Staphylococcus aureus ureF (Urease accessory protein UreF)

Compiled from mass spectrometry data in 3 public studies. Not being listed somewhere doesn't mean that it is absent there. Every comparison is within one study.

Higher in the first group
ciprofloxacin-resistant Staphylococcus aureus (strain NCTC 8325 background) vs ciprofloxacin-sensitive Staphylococcus aureus (strain NCTC 8325 background); ciprofloxacin-resistant vs ciprofloxacin-sensitive strain, both in TSB medium: 8.5-fold (n=3)
cells of Staphylococcus aureus USA300 LAC grown in TSB; 6 h vs 3 h of growth: 1.5-fold (n=4)

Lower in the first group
Staphylococcus aureus USA300 JE2 strains grown in Mueller-Hinton broth; monensin-resistant mutant 1 vs susceptible parent strain: 1.4-fold (n=2)
Staphylococcus aureus USA300 JE2 strains grown in Mueller-Hinton broth; monensin-resistant mutant 2 vs susceptible parent strain: 4.4-fold (n=2)
Staphylococcus aureus USA300 JE2 strains grown in Mueller-Hinton broth; monensin-resistant mutant 3 vs susceptible parent strain: 3.3-fold (n=2)
Staphylococcus aureus USA300 JE2 strains grown in Mueller-Hinton broth; monensin-resistant mutant 4 vs susceptible parent strain: 4.4-fold (n=2)
cells of Staphylococcus aureus USA300 LAC grown in TSB; 16 h vs 3 h of growth: 1.6-fold (n=4)